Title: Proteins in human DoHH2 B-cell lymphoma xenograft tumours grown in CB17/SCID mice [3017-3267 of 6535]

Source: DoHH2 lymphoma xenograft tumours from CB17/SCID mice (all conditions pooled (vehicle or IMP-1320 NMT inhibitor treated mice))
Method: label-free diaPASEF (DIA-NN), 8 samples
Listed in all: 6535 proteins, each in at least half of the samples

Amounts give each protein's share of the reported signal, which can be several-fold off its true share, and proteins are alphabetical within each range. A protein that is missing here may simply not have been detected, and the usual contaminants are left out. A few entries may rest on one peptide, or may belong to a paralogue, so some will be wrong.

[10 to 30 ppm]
{"gene": "ABRAXAS2", "protein_name": "BRISC complex subunit Abraxas 2"}
{"gene": "ACTN1", "protein_name": "Alpha-actinin-1"}
{"gene": "ACTR1B", "protein_name": "Beta-centractin"}
{"gene": "AKAP8", "protein_name": "A-kinase anchor protein 8"}
{"gene": "ALDH4A1", "protein_name": "Delta-1-pyrroline-5-carboxylate dehydrogenase, mitochondrial"}
{"gene": "AMPD1", "protein_name": "AMP deaminase 1"}
{"gene": "ANAPC16", "protein_name": "Anaphase-promoting complex subunit 16"}
{"gene": "ANAPC4", "protein_name": "Anaphase-promoting complex subunit 4"}
{"gene": "APPL1", "protein_name": "DCC-interacting protein 13-alpha"}
{"gene": "ARFGAP1", "protein_name": "ADP-ribosylation factor GTPase-activating protein 1"}
{"gene": "ARHGAP15/ARHGAP9", "protein_name": "Rho GTPase-activating protein 15"}
{"gene": "ARHGAP17", "protein_name": "Rho GTPase-activating protein 17"}
{"gene": "ARHGAP4", "protein_name": "Rho GTPase-activating protein 4"}
{"gene": "ARHGAP9", "protein_name": "Rho GTPase-activating protein 9"}
{"gene": "ARL8A", "protein_name": "ADP-ribosylation factor-like protein 8A"}
{"gene": "AURKA", "protein_name": "Aurora kinase A"}
{"gene": "AURKAIP1", "protein_name": "Small ribosomal subunit protein mS38"}
{"gene": "BAZ1A", "protein_name": "Bromodomain adjacent to zinc finger domain protein 1A"}
{"gene": "BPTF", "protein_name": "Nucleosome-remodeling factor subunit BPTF"}
{"gene": "BRAP", "protein_name": "BRCA1-associated protein"}
{"gene": "BRCC3", "protein_name": "Lys-63-specific deubiquitinase BRCC36"}
{"gene": "BRD8", "protein_name": "Bromodomain-containing protein 8"}
{"gene": "CAMK1D", "protein_name": "Calcium/calmodulin-dependent protein kinase type 1D"}
{"gene": "CBR1", "protein_name": "Carbonyl reductase [NADPH] 1"}
{"gene": "CBX1", "protein_name": "Chromobox protein homolog 1"}
{"gene": "CCDC97", "protein_name": "Coiled-coil domain-containing protein 97"}
{"gene": "CCNK", "protein_name": "Cyclin-K"}
{"gene": "CD19", "protein_name": "B-lymphocyte antigen CD19"}
{"gene": "CD38", "protein_name": "ADP-ribosyl cyclase/cyclic ADP-ribose hydrolase 1"}
{"gene": "CD79B", "protein_name": "B-cell antigen receptor complex-associated protein beta chain"}
{"gene": "CDC40", "protein_name": "Pre-mRNA-processing factor 17"}
{"gene": "CENPF", "protein_name": "Centromere protein F"}
{"gene": "CHMP7", "protein_name": "Charged multivesicular body protein 7"}
{"gene": "CIAO2A", "protein_name": "Cytosolic iron-sulfur assembly component 2A"}
{"gene": "CLN5", "protein_name": "Bis(monoacylglycero)phosphate synthase CLN5"}
{"gene": "CLYBL", "protein_name": "Citramalyl-CoA lyase, mitochondrial"}
{"gene": "CMPK2", "protein_name": "UMP-CMP kinase 2, mitochondrial"}
{"gene": "CNOT2", "protein_name": "CCR4-NOT transcription complex subunit 2"}
{"gene": "COA7", "protein_name": "Cytochrome c oxidase assembly factor 7"}
{"gene": "COL12A1", "protein_name": "Collagen alpha-1(XII) chain"}
{"gene": "COL1A1", "protein_name": "Collagen alpha-1(I) chain"}
{"gene": "COL6A2", "protein_name": "Collagen alpha-2(VI) chain"}
{"gene": "COMMD1", "protein_name": "COMM domain-containing protein 1"}
{"gene": "COMMD3", "protein_name": "COMM domain-containing protein 3"}
{"gene": "COPRS", "protein_name": "Coordinator of PRMT5 and differentiation stimulator"}
{"gene": "CRADD", "protein_name": "Death domain-containing protein CRADD"}
{"gene": "CRBN", "protein_name": "Protein cereblon"}
{"gene": "CRTC2", "protein_name": "CREB-regulated transcription coactivator 2"}
{"gene": "CSRP2", "protein_name": "Cysteine and glycine-rich protein 2"}
{"gene": "CTSA", "protein_name": "Lysosomal protective protein"}
{"gene": "CTSH", "protein_name": "Pro-cathepsin H"}
{"gene": "CTTN", "protein_name": "Src substrate cortactin"}
{"gene": "CYC1", "protein_name": "Cytochrome c1, heme protein, mitochondrial"}
{"gene": "DBT", "protein_name": "Lipoamide acyltransferase component of branched-chain alpha-keto acid dehydrogenase complex, mitochondrial"}
{"gene": "DCP1A", "protein_name": "mRNA-decapping enzyme 1A"}
{"gene": "DDX47", "protein_name": "Probable ATP-dependent RNA helicase DDX47"}
{"gene": "DDX54", "protein_name": "ATP-dependent RNA helicase DDX54"}
{"gene": "DDX56", "protein_name": "Probable ATP-dependent RNA helicase DDX56"}
{"gene": "DERL1", "protein_name": "Derlin-1"}
{"gene": "DIAPH1", "protein_name": "Protein diaphanous homolog 1"}
{"gene": "DNAJA3", "protein_name": "DnaJ homolog subfamily A member 3, mitochondrial"}
{"gene": "DNAJC3", "protein_name": "DnaJ homolog subfamily C member 3"}
{"gene": "DNMBP", "protein_name": "Dynamin-binding protein"}
{"gene": "DPCD", "protein_name": "Protein DPCD"}
{"gene": "DPP8", "protein_name": "Dipeptidyl peptidase 8"}
{"gene": "EBNA1BP2", "protein_name": "Probable rRNA-processing protein EBP2"}
{"gene": "EDC3", "protein_name": "Enhancer of mRNA-decapping protein 3"}
{"gene": "EEF1AKMT2", "protein_name": "EEF1A lysine methyltransferase 2"}
{"gene": "EHMT2", "protein_name": "Histone-lysine N-methyltransferase EHMT2"}
{"gene": "ELL", "protein_name": "RNA polymerase II elongation factor ELL"}
{"gene": "ELP1", "protein_name": "Elongator complex protein 1"}
{"gene": "EMC8", "protein_name": "ER membrane protein complex subunit 8"}
{"gene": "EML3", "protein_name": "Echinoderm microtubule-associated protein-like 3"}
{"gene": "FCHO1", "protein_name": "F-BAR domain only protein 1"}
{"gene": "FKBP11", "protein_name": "Peptidyl-prolyl cis-trans isomerase FKBP11"}
{"gene": "FKBP7", "protein_name": "Peptidyl-prolyl cis-trans isomerase FKBP7"}
{"gene": "FLNC", "protein_name": "Filamin-C"}
{"gene": "GABPB1", "protein_name": "GA-binding protein subunit beta-1"}
{"gene": "GAPVD1", "protein_name": "GTPase-activating protein and VPS9 domain-containing protein 1"}
{"gene": "GATB", "protein_name": "Glutamyl-tRNA(Gln) amidotransferase subunit B, mitochondrial"}
{"gene": "GBF1", "protein_name": "Golgi-specific brefeldin A-resistance guanine nucleotide exchange factor 1"}
{"gene": "GCN1", "protein_name": "Stalled ribosome sensor GCN1"}
{"gene": "GIT2", "protein_name": "ARF GTPase-activating protein GIT2"}
{"gene": "GLYR1", "protein_name": "Cytokine-like nuclear factor N-PAC"}
{"gene": "GMEB1", "protein_name": "Glucocorticoid modulatory element-binding protein 1"}
{"gene": "GPT", "protein_name": "Alanine aminotransferase 1"}
{"gene": "GRK6", "protein_name": "G protein-coupled receptor kinase 6"}
{"gene": "GTF2B", "protein_name": "Transcription initiation factor IIB"}
{"gene": "GTPBP3", "protein_name": "5-taurinomethyluridine-[tRNA] synthase subunit GTPB3, mitochondrial"}
{"gene": "GTSE1", "protein_name": "G2 and S phase-expressed protein 1"}
{"gene": "GUSB", "protein_name": "Beta-glucuronidase"}
{"gene": "HDAC8", "protein_name": "Histone deacetylase 8"}
{"gene": "HMMR", "protein_name": "Hyaluronan mediated motility receptor"}
{"gene": "HMOX2", "protein_name": "Heme oxygenase 2"}
{"gene": "HSD17B12", "protein_name": "Very-long-chain 3-oxoacyl-CoA reductase"}
{"gene": "HSPG2", "protein_name": "Basement membrane-specific heparan sulfate proteoglycan core protein"}
{"gene": "IPO9", "protein_name": "Importin-9"}
{"gene": "ITSN2", "protein_name": "Intersectin-2"}
{"gene": "IWS1", "protein_name": "Protein IWS1 homolog"}
{"gene": "KANSL2", "protein_name": "KAT8 regulatory NSL complex subunit 2"}
{"gene": "KAT8", "protein_name": "Histone acetyltransferase KAT8"}
{"gene": "KBTBD2", "protein_name": "Kelch repeat and BTB domain-containing protein 2"}
{"gene": "KDM4A", "protein_name": "Lysine-specific demethylase 4A"}
{"gene": "KIF13B", "protein_name": "Kinesin-like protein KIF13B"}
{"gene": "LAMA4", "protein_name": "Laminin subunit alpha-4"}
{"gene": "LARP4", "protein_name": "La-related protein 4"}
{"gene": "LEMD2", "protein_name": "LEM domain-containing protein 2"}
{"gene": "LGALS1", "protein_name": "Galectin-1"}
{"gene": "LGALS9", "protein_name": "Galectin-9"}
{"gene": "LIMK1", "protein_name": "LIM domain kinase 1"}
{"gene": "LRP1", "protein_name": "Prolow-density lipoprotein receptor-related protein 1"}
{"gene": "LRRC57", "protein_name": "Leucine-rich repeat-containing protein 57"}
{"gene": "LRRK1", "protein_name": "Leucine-rich repeat serine/threonine-protein kinase 1"}
{"gene": "LSG1", "protein_name": "Large subunit GTPase 1 homolog"}
{"gene": "LSM14A", "protein_name": "Protein LSM14 homolog A"}
{"gene": "LYN", "protein_name": "Tyrosine-protein kinase Lyn"}
{"gene": "LYRM4", "protein_name": "LYR motif-containing protein 4"}
{"gene": "MAGED2/MAGED1", "protein_name": "Melanoma-associated antigen D2"}
{"gene": "MAVS", "protein_name": "Mitochondrial antiviral-signaling protein"}
{"gene": "MBD3", "protein_name": "Methyl-CpG-binding domain protein 3"}
{"gene": "MBD4", "protein_name": "Methyl-CpG-binding domain protein 4"}
{"gene": "MCAT", "protein_name": "Malonyl-CoA-acyl carrier protein transacylase, mitochondrial"}
{"gene": "MGA", "protein_name": "MAX gene-associated protein"}
{"gene": "MIF4GD", "protein_name": "MIF4G domain-containing protein"}
{"gene": "MINDY3", "protein_name": "Ubiquitin carboxyl-terminal hydrolase MINDY-3"}
{"gene": "MIS18A", "protein_name": "Protein Mis18-alpha"}
{"gene": "MNAT1", "protein_name": "CDK-activating kinase assembly factor MAT1"}
{"gene": "MND1", "protein_name": "Meiotic nuclear division protein 1 homolog"}
{"gene": "MRM1", "protein_name": "rRNA methyltransferase 1, mitochondrial"}
{"gene": "MRM2", "protein_name": "rRNA methyltransferase 2, mitochondrial"}
{"gene": "MRPL30", "protein_name": "Large ribosomal subunit protein uL30m"}
{"gene": "MRPS24", "protein_name": "Small ribosomal subunit protein uS3m"}
{"gene": "MTMR1", "protein_name": "Phosphatidylinositol-3-phosphate phosphatase MTMR1"}
{"gene": "MTX2", "protein_name": "Metaxin-2"}
{"gene": "MVK", "protein_name": "Mevalonate kinase"}
{"gene": "MYSM1", "protein_name": "Deubiquitinase MYSM1"}
{"gene": "MZT2B/MZT2A", "protein_name": "Mitotic-spindle organizing protein 2B"}
{"gene": "NADSYN1", "protein_name": "Glutamine-dependent NAD(+) synthetase"}
{"gene": "NDUFB4", "protein_name": "NADH dehydrogenase [ubiquinone] 1 beta subcomplex subunit 4"}
{"gene": "NDUFB8", "protein_name": "NADH dehydrogenase [ubiquinone] 1 beta subcomplex subunit 8, mitochondrial"}
{"gene": "NEB", "protein_name": "Nebulin"}
{"gene": "NEK7", "protein_name": "Serine/threonine-protein kinase Nek7"}
{"gene": "NKRF", "protein_name": "NF-kappa-B-repressing factor"}
{"gene": "NR3C1", "protein_name": "Glucocorticoid receptor"}
{"gene": "NRGN", "protein_name": "Neurogranin"}
{"gene": "NSMAF", "protein_name": "Protein FAN"}
{"gene": "NTMT1", "protein_name": "N-terminal Xaa-Pro-Lys N-methyltransferase 1"}
{"gene": "NUGGC", "protein_name": "Nuclear GTPase SLIP-GC"}
{"gene": "NUMB", "protein_name": "Protein numb homolog"}
{"gene": "NUP58", "protein_name": "Nucleoporin p58/p45"}
{"gene": "PAF1", "protein_name": "RNA polymerase II-associated factor 1 homolog"}
{"gene": "PALLD", "protein_name": "Palladin"}
{"gene": "PANK2/PANK1/PANK3", "protein_name": "Pantothenate kinase 2, mitochondrial"}
{"gene": "PAPOLA", "protein_name": "Poly(A) polymerase alpha"}
{"gene": "PAPOLG/PAPOLA", "protein_name": "Poly(A) polymerase gamma"}
{"gene": "PAWR", "protein_name": "PRKC apoptosis WT1 regulator protein"}
{"gene": "PCM1", "protein_name": "Pericentriolar material 1 protein"}
{"gene": "PDS5B", "protein_name": "Sister chromatid cohesion protein PDS5 homolog B"}
{"gene": "PEX5", "protein_name": "Peroxisomal targeting signal 1 receptor"}
{"gene": "PGM3", "protein_name": "Phosphoacetylglucosamine mutase"}
{"gene": "PHKB", "protein_name": "Phosphorylase b kinase regulatory subunit beta"}
{"gene": "PLBD2", "protein_name": "Putative phospholipase B-like 2"}
{"gene": "PLEKHO2", "protein_name": "Pleckstrin homology domain-containing family O member 2"}
{"gene": "PNPO", "protein_name": "Pyridoxine-5'-phosphate oxidase"}
{"gene": "POGLUT1", "protein_name": "Protein O-glucosyltransferase 1"}
{"gene": "POLD4", "protein_name": "DNA polymerase delta subunit 4"}
{"gene": "PPIC", "protein_name": "Peptidyl-prolyl cis-trans isomerase C"}
{"gene": "PPIG", "protein_name": "Peptidyl-prolyl cis-trans isomerase G"}
{"gene": "PPIL4", "protein_name": "Peptidyl-prolyl cis-trans isomerase-like 4"}
{"gene": "PPP1R3E", "protein_name": "Protein phosphatase 1 regulatory subunit 3E"}
{"gene": "PRMT7", "protein_name": "Protein arginine N-methyltransferase 7"}
{"gene": "PYCARD", "protein_name": "Apoptosis-associated speck-like protein containing a CARD"}
{"gene": "QRSL1", "protein_name": "Glutamyl-tRNA(Gln) amidotransferase subunit A, mitochondrial"}
{"gene": "QSOX2", "protein_name": "Sulfhydryl oxidase 2"}
{"gene": "RANBP9", "protein_name": "Ran-binding protein 9"}
{"gene": "RAP1GDS1", "protein_name": "Rap1 GTPase-GDP dissociation stimulator 1"}
{"gene": "RASA1", "protein_name": "Ras GTPase-activating protein 1"}
{"gene": "RBM25", "protein_name": "RNA-binding protein 25"}
{"gene": "RBPMS", "protein_name": "RNA-binding protein with multiple splicing"}
{"gene": "RCOR3", "protein_name": "REST corepressor 3"}
{"gene": "REEP5", "protein_name": "Receptor expression-enhancing protein 5"}
{"gene": "RFXAP", "protein_name": "Regulatory factor X-associated protein"}
{"gene": "RIPK2", "protein_name": "Receptor-interacting serine/threonine-protein kinase 2"}
{"gene": "RNASE6", "protein_name": "Ribonuclease K6"}
{"gene": "RNGTT", "protein_name": "mRNA-capping enzyme"}
{"gene": "RPRD2", "protein_name": "Regulation of nuclear pre-mRNA domain-containing protein 2"}
{"gene": "RRAS2/RRAS", "protein_name": "Ras-related protein R-Ras2"}
{"gene": "RUFY1", "protein_name": "RUN and FYVE domain-containing protein 1"}
{"gene": "SBNO1", "protein_name": "Protein strawberry notch homolog 1"}
{"gene": "SCAF8/SCAF4", "protein_name": "SR-related and CTD-associated factor 8"}
{"gene": "SCAMP3", "protein_name": "Secretory carrier-associated membrane protein 3"}
{"gene": "SDF4", "protein_name": "45 kDa calcium-binding protein"}
{"gene": "SEC24A", "protein_name": "Protein transport protein Sec24A"}
{"gene": "SEC24D", "protein_name": "Protein transport protein Sec24D"}
{"gene": "SEC61A1/SEC61A2", "protein_name": "Protein transport protein Sec61 subunit alpha isoform 1"}
{"gene": "SIRT5", "protein_name": "NAD-dependent protein deacylase sirtuin-5, mitochondrial"}
{"gene": "SLC25A12", "protein_name": "Electrogenic aspartate/glutamate antiporter SLC25A12, mitochondrial"}
{"gene": "SMAD4", "protein_name": "Mothers against decapentaplegic homolog 4"}
{"gene": "SMC6", "protein_name": "Structural maintenance of chromosomes protein 6"}
{"gene": "SMG9", "protein_name": "Nonsense-mediated mRNA decay factor SMG9"}
{"gene": "SMN1", "protein_name": "Survival motor neuron protein"}
{"gene": "SMURF1", "protein_name": "E3 ubiquitin-protein ligase SMURF1"}
{"gene": "SRPK2/SRPK1/SRPK3", "protein_name": "SRSF protein kinase 2"}
{"gene": "SSR1", "protein_name": "Translocon-associated protein subunit alpha"}
{"gene": "SSR3", "protein_name": "Translocon-associated protein subunit gamma"}
{"gene": "STAG1/STAG2", "protein_name": "Cohesin subunit SA-1"}
{"gene": "STXBP1", "protein_name": "Syntaxin-binding protein 1"}
{"gene": "SUGP1", "protein_name": "SURP and G-patch domain-containing protein 1"}
{"gene": "SUMO3", "protein_name": "Small ubiquitin-related modifier 3"}
{"gene": "SUPV3L1", "protein_name": "ATP-dependent RNA helicase SUPV3L1, mitochondrial"}
{"gene": "SURF4", "protein_name": "Surfeit locus protein 4"}
{"gene": "TAX1BP1", "protein_name": "Tax1-binding protein 1"}
{"gene": "TBL3", "protein_name": "Transducin beta-like protein 3"}
{"gene": "TBPL1", "protein_name": "TATA box-binding protein-like 1"}
{"gene": "TCF3", "protein_name": "Transcription factor E2-alpha"}
{"gene": "TCF4/TCF12", "protein_name": "Transcription factor 4"}
{"gene": "THTPA", "protein_name": "Thiamine-triphosphatase"}
{"gene": "TMEM70", "protein_name": "Transmembrane protein 70, mitochondrial"}
{"gene": "TOMM20", "protein_name": "Mitochondrial import receptor subunit TOM20 homolog"}
{"gene": "TOMM22", "protein_name": "Mitochondrial import receptor subunit TOM22 homolog"}
{"gene": "TOP3A/TOP3B", "protein_name": "DNA topoisomerase 3-alpha"}
{"gene": "TRABD", "protein_name": "TraB domain-containing protein"}
{"gene": "TRMT1", "protein_name": "tRNA (guanine(26)-N(2))-dimethyltransferase"}
{"gene": "TSEN15", "protein_name": "tRNA-splicing endonuclease subunit Sen15"}
{"gene": "TUBE1", "protein_name": "Tubulin epsilon chain"}
{"gene": "TUT7", "protein_name": "Terminal uridylyltransferase 7"}
{"gene": "U2SURP", "protein_name": "U2 snRNP-associated SURP motif-containing protein"}
{"gene": "UBASH3B", "protein_name": "Ubiquitin-associated and SH3 domain-containing protein B"}
{"gene": "UCK2", "protein_name": "Uridine-cytidine kinase 2"}
{"gene": "UNC45A", "protein_name": "Protein unc-45 homolog A"}
{"gene": "UNK", "protein_name": "RING finger protein unkempt homolog"}
{"gene": "USP19", "protein_name": "Ubiquitin carboxyl-terminal hydrolase 19"}
{"gene": "USP22", "protein_name": "Ubiquitin carboxyl-terminal hydrolase 22"}
{"gene": "VAV1", "protein_name": "Proto-oncogene vav"}
{"gene": "VIPAS39", "protein_name": "Spermatogenesis-defective protein 39 homolog"}
{"gene": "VMA21", "protein_name": "Vacuolar ATPase assembly integral membrane protein VMA21"}
{"gene": "VRK3", "protein_name": "Serine/threonine-protein kinase VRK3"}
{"gene": "WASHC5", "protein_name": "WASH complex subunit 5"}
{"gene": "WIZ", "protein_name": "Protein Wiz"}
{"gene": "XIAP", "protein_name": "E3 ubiquitin-protein ligase XIAP"}
{"gene": "XPA", "protein_name": "DNA repair protein complementing XP-A cells"}
{"gene": "XPO5", "protein_name": "Exportin-5"}
{"gene": "YKT6", "protein_name": "Synaptobrevin homolog YKT6"}
{"gene": "YTHDC1", "protein_name": "YTH domain-containing protein 1"}
{"gene": "YTHDF3", "protein_name": "YTH domain-containing family protein 3"}
{"gene": "ZC3HC1", "protein_name": "Zinc finger C3HC-type protein 1"}
{"gene": "ZMAT2", "protein_name": "Zinc finger matrin-type protein 2"}
{"gene": "ZNF318", "protein_name": "Zinc finger protein 318"}
{"gene": "ZNF638", "protein_name": "Zinc finger protein 638"}
{"gene": "ZNG1B/ZNG1A", "protein_name": "Zinc-regulated GTPase metalloprotein activator 1B"}
{"gene": "ZWINT", "protein_name": "Outer kinetochore KNL1 complex subunit ZWINT"}